**CELE_R03H10.1 (F-box associated domain-containing protein) in Caenorhabditis elegans**

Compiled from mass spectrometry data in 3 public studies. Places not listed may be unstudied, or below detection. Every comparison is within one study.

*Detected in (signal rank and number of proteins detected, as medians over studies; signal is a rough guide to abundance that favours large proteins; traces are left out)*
• dauer larva: #1300 of 3100 (1 study)

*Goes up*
• ufd-3 mutant vs wild type [whole Caenorhabditis elegans worms]: 10× (n=3)
• day 5 vs day 1 of adulthood, wild type [whole adult C. elegans worms]: 18× (n=4)
• daf-2(e1370) vs wild type, both at day 15 of adulthood [whole adult C. elegans worms]: 3.2× (n=4)

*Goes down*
• L3 larvae (exiting dauer) vs dauer larvae [whole daf-2(e1370) mutant Caenorhabditis elegans larvae]: quantified only in dauer (n=3)